== tissue specific transplantation antigen P35B (tsta3), Danio rerio [ENSDARP00000057979] ==

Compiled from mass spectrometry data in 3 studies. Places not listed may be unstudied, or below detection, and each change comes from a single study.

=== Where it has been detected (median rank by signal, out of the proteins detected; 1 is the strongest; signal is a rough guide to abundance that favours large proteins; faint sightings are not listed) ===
embryo [rank 1800 of 7700 (1 study)]
atrium [rank 1700 of 5300 (1 study)]
ventricle [rank 1700 of 5000 (1 study)]
larval trunk [rank 3300 of 6800 (1 study)]